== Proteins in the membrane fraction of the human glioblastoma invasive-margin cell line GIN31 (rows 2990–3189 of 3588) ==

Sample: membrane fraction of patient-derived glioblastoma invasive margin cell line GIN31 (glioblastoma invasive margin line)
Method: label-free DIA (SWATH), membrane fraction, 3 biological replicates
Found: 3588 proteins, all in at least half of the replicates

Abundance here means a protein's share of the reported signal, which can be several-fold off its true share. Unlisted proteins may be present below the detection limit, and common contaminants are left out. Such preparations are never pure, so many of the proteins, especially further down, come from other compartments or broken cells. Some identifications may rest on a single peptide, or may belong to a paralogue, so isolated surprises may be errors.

2990. ARPC1A (Actin-related protein 2/3 complex subunit 1A) — 26 ppm
2991. SLC27A1 (Long-chain fatty acid transport protein 1) — 25 ppm
2992. MSRB2 (Methionine-R-sulfoxide reductase B2, mitochondrial) — 25 ppm, seen in 2 of 3
2993. ISG15 (Ubiquitin-like protein ISG15) — 25 ppm, seen in 2 of 3
2994. PACC1 (Proton-activated chloride channel) — 25 ppm
2995. GMDS (GDP-mannose 4,6 dehydratase) — 25 ppm
2996. NUF2 (Kinetochore protein Nuf2) — 25 ppm, seen in 2 of 3
2997. SMPD4 (Sphingomyelin phosphodiesterase 4) — 25 ppm
2998. EXOSC4 (Exosome complex component RRP41) — 25 ppm
2999. CLIP1 (CAP-Gly domain-containing linker protein 1) — 25 ppm
3000. HSD17B11 (Estradiol 17-beta-dehydrogenase 11) — 25 ppm
3001. B4GALT7 (Beta-1,4-galactosyltransferase 7) — 25 ppm
3002. ATPAF1 (ATP synthase mitochondrial F1 complex assembly factor 1) — 25 ppm, seen in 2 of 3
3003. RBM39 (RNA-binding protein 39) — 25 ppm
3004. SSRP1 (FACT complex subunit SSRP1) — 25 ppm, seen in 2 of 3
3005. GNL3 (Guanine nucleotide-binding protein-like 3) — 25 ppm
3006. SUPV3L1 (ATP-dependent RNA helicase SUPV3L1, mitochondrial) — 25 ppm
3007. COASY (Bifunctional coenzyme A synthase) — 25 ppm
3008. KIAA0319L (Dyslexia-associated protein KIAA0319-like protein) — 25 ppm
3009. ANGPTL2 (Angiopoietin-related protein 2) — 25 ppm, seen in 2 of 3
3010. SLC38A7 (Sodium-coupled neutral amino acid transporter 7) — 25 ppm
3011. PLCG1 (1-phosphatidylinositol 4,5-bisphosphate phosphodiesterase gamma-1) — 25 ppm
3012. KCTD10 (BTB/POZ domain-containing adapter for CUL3-mediated RhoA degradation protein 3) — 25 ppm, seen in 2 of 3
3013. GPR107 (Protein GPR107) — 25 ppm
3014. PHLDB1 (Pleckstrin homology-like domain family B member 1) — 25 ppm
3015. IFIT5 (Interferon-induced protein with tetratricopeptide repeats 5) — 25 ppm
3016. TIMM17B (Mitochondrial import inner membrane translocase subunit Tim17-B) — 25 ppm
3017. TRIM4 (E3 ubiquitin-protein ligase TRIM4) — 25 ppm
3018. MGME1 (Mitochondrial genome maintenance exonuclease 1) — 25 ppm, seen in 2 of 3
3019. MID1 (E3 ubiquitin-protein ligase Midline-1) — 25 ppm, seen in 2 of 3
3020. LEPROTL1 (Leptin receptor overlapping transcript-like 1) — 25 ppm
3021. CCDC25 (Coiled-coil domain-containing protein 25) — 25 ppm, seen in 2 of 3
3022. BLMH (Bleomycin hydrolase) — 25 ppm, seen in 2 of 3
3023. KLC2 (Kinesin light chain 2) — 25 ppm
3024. GUK1 (Guanylate kinase) — 25 ppm
3025. SV2A (Synaptic vesicle glycoprotein 2A) — 24 ppm
3026. SLC35A2 (UDP-galactose translocator) — 24 ppm
3027. POLR2H (DNA-directed RNA polymerases I, II, and III subunit RPABC3) — 24 ppm
3028. GAR1 (H/ACA ribonucleoprotein complex subunit 1) — 24 ppm
3029. MTIF2 (Translation initiation factor IF-2, mitochondrial) — 24 ppm
3030. WDR18 (WD repeat-containing protein 18) — 24 ppm, seen in 2 of 3
3031. ABI2 (Abl interactor 2) — 24 ppm, seen in 2 of 3
3032. RNF24 (RING finger protein 24) — 24 ppm
3033. NCBP1 (Nuclear cap-binding protein subunit 1) — 24 ppm, seen in 2 of 3
3034. PSMG2 (Proteasome assembly chaperone 2) — 24 ppm
3035. BCKDK (Branched-chain alpha-ketoacid dehydrogenase kinase) — 24 ppm
3036. SLC25A32 (Solute carrier family 25 member 32) — 24 ppm
3037. TRAPPC6B (Trafficking protein particle complex subunit 6B) — 24 ppm, seen in 2 of 3
3038. PNKP (Bifunctional polynucleotide phosphatase/kinase) — 24 ppm, seen in 2 of 3
3039. VPS11 (Vacuolar protein sorting-associated protein 11 homolog) — 24 ppm
3040. CYSTM1 (Cysteine-rich and transmembrane domain-containing protein 1) — 24 ppm
3041. ABCF3 (ATP-binding cassette sub-family F member 3) — 24 ppm
3042. SLC35C1 (GDP-fucose transporter 1) — 24 ppm, seen in 2 of 3
3043. PITPNA (Phosphatidylinositol transfer protein alpha isoform) — 24 ppm, seen in 2 of 3
3044. ACSS3 (Acyl-CoA synthetase short-chain family member 3, mitochondrial) — 24 ppm
3045. TMEM245 (Transmembrane protein 245) — 24 ppm
3046. RBM4B (RNA-binding protein 4B) — 24 ppm, seen in 2 of 3
3047. CFAP20 (Cilia- and flagella-associated protein 20) — 24 ppm
3048. FDXR (NADPH:adrenodoxin oxidoreductase, mitochondrial) — 24 ppm
3049. TNPO2 (Transportin-2) — 24 ppm
3050. CKAP2 (Cytoskeleton-associated protein 2) — 24 ppm
3051. XPO7 (Exportin-7) — 24 ppm
3052. VPS53 (Vacuolar protein sorting-associated protein 53 homolog) — 24 ppm
3053. MRPS11 (Small ribosomal subunit protein uS11m) — 24 ppm
3054. MCAT (Malonyl-CoA-acyl carrier protein transacylase, mitochondrial) — 24 ppm
3055. SLC30A9 (Proton-coupled zinc antiporter SLC30A9, mitochondrial) — 24 ppm
3056. COX7C (Cytochrome c oxidase subunit 7C, mitochondrial) — 24 ppm, seen in 2 of 3
3057. RFC3 (Replication factor C subunit 3) — 24 ppm
3058. CCNYL1 (Cyclin-Y-like protein 1) — 24 ppm, seen in 2 of 3
3059. MCU (Calcium uniporter protein, mitochondrial) — 24 ppm
3060. HAUS6 (HAUS augmin-like complex subunit 6) — 24 ppm
3061. BASP1 (Brain acid soluble protein 1) — 24 ppm
3062. AIP (AH receptor-interacting protein) — 24 ppm
3063. TIMM21 (Mitochondrial import inner membrane translocase subunit Tim21) — 23 ppm
3064. PDGFRB (Platelet-derived growth factor receptor beta) — 23 ppm, seen in 2 of 3
3065. CPSF7 (Cleavage and polyadenylation specificity factor subunit 7) — 23 ppm, seen in 2 of 3
3066. GALNT5 (Polypeptide N-acetylgalactosaminyltransferase 5) — 23 ppm, seen in 2 of 3
3067. CCPG1 (Cell cycle progression protein 1) — 23 ppm
3068. SF3A1 (Splicing factor 3A subunit 1) — 23 ppm, seen in 2 of 3
3069. TSR1 (Pre-rRNA-processing protein TSR1 homolog) — 23 ppm
3070. NXN (Nucleoredoxin) — 23 ppm
3071. TNKS1BP1 (182 kDa tankyrase-1-binding protein) — 23 ppm
3072. THOC2 (THO complex subunit 2) — 23 ppm, seen in 2 of 3
3073. TMEM9 (Proton-transporting V-type ATPase complex assembly regulator TMEM9) — 23 ppm
3074. SLC1A3 (Excitatory amino acid transporter 1) — 23 ppm
3075. ACAD8 (Isobutyryl-CoA dehydrogenase, mitochondrial) — 23 ppm
3076. RB1 (Retinoblastoma-associated protein) — 23 ppm
3077. RPA3 (Replication protein A 14 kDa subunit) — 23 ppm, seen in 2 of 3
3078. SLC19A1 (Reduced folate transporter) — 23 ppm
3079. DNAJC30 (DnaJ homolog subfamily C member 30, mitochondrial) — 23 ppm, seen in 2 of 3
3080. SPG21 (Maspardin) — 23 ppm, seen in 2 of 3
3081. GTF2F2 (General transcription factor IIF subunit 2) — 23 ppm, seen in 2 of 3
3082. MCCC1 (Methylcrotonoyl-CoA carboxylase subunit alpha, mitochondrial) — 23 ppm
3083. SSU72 (RNA polymerase II subunit A C-terminal domain phosphatase SSU72) — 23 ppm, seen in 2 of 3
3084. CNOT7 (CCR4-NOT transcription complex subunit 7) — 23 ppm
3085. RANBP6 (Ran-binding protein 6) — 23 ppm, seen in 2 of 3
3086. FAM3A (Protein FAM3A) — 23 ppm
3087. DRAP1 (Dr1-associated corepressor) — 23 ppm
3088. RIPOR1 (Rho family-interacting cell polarization regulator 1) — 23 ppm
3089. MAPK14 (Mitogen-activated protein kinase 14) — 23 ppm
3090. ZDHHC3 (Palmitoyltransferase ZDHHC3) — 23 ppm, seen in 2 of 3
3091. SMC1A (Structural maintenance of chromosomes protein 1A) — 23 ppm, seen in 2 of 3
3092. SNF8 (Vacuolar-sorting protein SNF8) — 23 ppm, seen in 2 of 3
3093. AASDHPPT (L-aminoadipate-semialdehyde dehydrogenase-phosphopantetheinyl transferase) — 23 ppm
3094. EML4 (Echinoderm microtubule-associated protein-like 4) — 23 ppm, seen in 2 of 3
3095. CBX3 (Chromobox protein homolog 3) — 23 ppm
3096. GTPBP1 (GTP-binding protein 1) — 23 ppm
3097. SORBS3 (Vinexin) — 23 ppm
3098. XRN1 (5'-3' exoribonuclease 1) — 22 ppm
3099. MYO1E (Unconventional myosin-Ie) — 22 ppm
3100. TRMU (Mitochondrial tRNA-specific 2-thiouridylase 1) — 22 ppm, seen in 2 of 3
3101. SHMT1 (Serine hydroxymethyltransferase, cytosolic) — 22 ppm
3102. RAD50 (DNA repair protein RAD50) — 22 ppm, seen in 2 of 3
3103. TIMP2 (Metalloproteinase inhibitor 2) — 22 ppm
3104. TMPPE (Transmembrane protein with metallophosphoesterase domain) — 22 ppm
3105. KGD4 (Alpha-ketoglutarate dehydrogenase component 4) — 22 ppm, seen in 2 of 3
3106. FAH (Fumarylacetoacetase) — 22 ppm
3107. DNPEP (Aspartyl aminopeptidase) — 22 ppm, seen in 2 of 3
3108. MSMO1 (Methylsterol monooxygenase 1) — 22 ppm
3109. LONP2 (Lon protease homolog 2, peroxisomal) — 22 ppm
3110. SYDE1 (Rho GTPase-activating protein SYDE1) — 22 ppm
3111. WASHC5 (WASH complex subunit 5) — 22 ppm
3112. CTNNBL1 (Beta-catenin-like protein 1) — 22 ppm
3113. MGAT4B (Alpha-1,3-mannosyl-glycoprotein 4-beta-N-acetylglucosaminyltransferase B) — 22 ppm
3114. PARP4 (Protein mono-ADP-ribosyltransferase PARP4) — 22 ppm
3115. COPS5 (COP9 signalosome complex subunit 5) — 22 ppm
3116. RFC1 (Replication factor C subunit 1) — 22 ppm, seen in 2 of 3
3117. SDC1 (Syndecan-1) — 22 ppm, seen in 2 of 3
3118. GOLM2 (Protein GOLM2) — 22 ppm
3119. FABP3 (Fatty acid-binding protein, heart) — 22 ppm, seen in 2 of 3
3120. RABGEF1 (Rab5 GDP/GTP exchange factor) — 22 ppm
3121. GTPBP4 (GTP-binding protein 4) — 22 ppm, seen in 2 of 3
3122. WDR77 (Methylosome protein WDR77) — 22 ppm
3123. EPN1 (Epsin-1) — 22 ppm
3124. TIMM17A (Mitochondrial import inner membrane translocase subunit Tim17-A) — 22 ppm
3125. NAGLU (Alpha-N-acetylglucosaminidase) — 22 ppm
3126. PRPF31 (U4/U6 small nuclear ribonucleoprotein Prp31) — 22 ppm, seen in 2 of 3
3127. PLXND1 (Plexin-D1) — 21 ppm, seen in 2 of 3
3128. FARS2 (Phenylalanine--tRNA ligase, mitochondrial) — 21 ppm
3129. CUL4A (Cullin-4A) — 21 ppm
3130. B3GALT6 (Beta-1,3-galactosyltransferase 6) — 21 ppm
3131. RETREG2 (Reticulophagy regulator 2) — 21 ppm, seen in 2 of 3
3132. SAMD9 (Sterile alpha motif domain-containing protein 9) — 21 ppm
3133. CCN3 (CCN family member 3) — 21 ppm, seen in 2 of 3
3134. RNF170 (E3 ubiquitin-protein ligase RNF170) — 21 ppm
3135. RANBP3 (Ran-binding protein 3) — 21 ppm
3136. BCS1L (Mitochondrial chaperone BCS1) — 21 ppm
3137. GBP1 (Guanylate-binding protein 1) — 21 ppm
3138. ERI1 (3'-5' exoribonuclease 1) — 21 ppm, seen in 2 of 3
3139. CCZ1B/CCZ1 (Vacuolar fusion protein CCZ1 homolog B) — 21 ppm, seen in 2 of 3
3140. PGM2 (Phosphopentomutase) — 21 ppm
3141. NDRG1 (Protein NDRG1) — 21 ppm
3142. DIS3 (Exosome complex exonuclease RRP44) — 21 ppm, seen in 2 of 3
3143. SCYL1 (N-terminal kinase-like protein) — 21 ppm, seen in 2 of 3
3144. VPS39 (Vam6/Vps39-like protein) — 21 ppm
3145. HABP4 (Intracellular hyaluronan-binding protein 4) — 21 ppm, seen in 2 of 3
3146. UBR4 (E3 ubiquitin-protein ligase UBR4) — 21 ppm
3147. EXOSC10 (Exosome complex component 10) — 21 ppm, seen in 2 of 3
3148. SLC9A6 (Sodium/hydrogen exchanger 6) — 21 ppm
3149. GSTM3 (Glutathione S-transferase Mu 3) — 21 ppm
3150. SLFN5 (Schlafen family member 5) — 21 ppm, seen in 2 of 3
3151. SUN1 (SUN domain-containing protein 1) — 21 ppm
3152. DDX47 (Probable ATP-dependent RNA helicase DDX47) — 21 ppm, seen in 2 of 3
3153. DPP7 (Dipeptidyl peptidase 2) — 21 ppm, seen in 2 of 3
3154. PTCD1 (Pentatricopeptide repeat-containing protein 1, mitochondrial) — 21 ppm
3155. LLGL1 (Lethal(2) giant larvae protein homolog 1) — 21 ppm
3156. JAM2 (Junctional adhesion molecule B) — 21 ppm
3157. NUDCD3 (NudC domain-containing protein 3) — 21 ppm
3158. SCAF4 (SR-related and CTD-associated factor 4) — 21 ppm, seen in 2 of 3
3159. SIRT2 (NAD-dependent protein deacetylase sirtuin-2) — 21 ppm, seen in 2 of 3
3160. RASA1 (Ras GTPase-activating protein 1) — 20 ppm
3161. MTIF3 (Translation initiation factor IF-3, mitochondrial) — 20 ppm, seen in 2 of 3
3162. LMCD1 (LIM and cysteine-rich domains protein 1) — 20 ppm
3163. LPAR1 (Lysophosphatidic acid receptor 1) — 20 ppm, seen in 2 of 3
3164. WBP11 (WW domain-binding protein 11) — 20 ppm, seen in 2 of 3
3165. LSM8 (U6 snRNA-associated Sm-like protein LSm8) — 20 ppm, seen in 2 of 3
3166. XPR1 (Solute carrier family 53 member 1) — 20 ppm, seen in 2 of 3
3167. DHRS7B (Dehydrogenase/reductase SDR family member 7B) — 20 ppm
3168. IL1RAP (Interleukin-1 receptor accessory protein) — 20 ppm
3169. SUMF1 (Formylglycine-generating enzyme) — 20 ppm
3170. MGLL (Monoglyceride lipase) — 20 ppm
3171. WDR12 (Ribosome biogenesis protein WDR12) — 20 ppm
3172. UCHL5 (Ubiquitin carboxyl-terminal hydrolase isozyme L5) — 20 ppm
3173. UHRF1 (E3 ubiquitin-protein ligase UHRF1) — 20 ppm
3174. NEMF (Ribosome quality control complex subunit NEMF) — 20 ppm
3175. HMGN1 (Non-histone chromosomal protein HMG-14) — 20 ppm, seen in 2 of 3
3176. MOV10 (Helicase MOV-10) — 20 ppm
3177. TAGLN3 (Transgelin-3) — 20 ppm
3178. UXS1 (UDP-glucuronic acid decarboxylase 1) — 20 ppm
3179. ZFP36L1 (mRNA decay activator protein ZFP36L1) — 20 ppm, seen in 2 of 3
3180. MT-CYB (Cytochrome b) — 20 ppm, seen in 2 of 3
3181. MTMR6 (Phosphatidylinositol-3,5-bisphosphate 3-phosphatase MTMR6) — 20 ppm
3182. BIN1 (Myc box-dependent-interacting protein 1) — 20 ppm, seen in 2 of 3
3183. ATP5MC1/ATP5MC3/ATP5MC2 (ATP synthase F(0) complex subunit C1, mitochondrial) — 20 ppm, seen in 2 of 3
3184. XPNPEP3 (Xaa-Pro aminopeptidase 3) — 20 ppm
3185. TACC1 (Transforming acidic coiled-coil-containing protein 1) — 20 ppm
3186. TCOF1 (Treacle protein) — 20 ppm, seen in 2 of 3
3187. ZPR1 (Zinc finger protein ZPR1) — 20 ppm
3188. TSPAN13 (Tetraspanin-13) — 20 ppm
3189. TAOK1 (Serine/threonine-protein kinase TAO1) — 20 ppm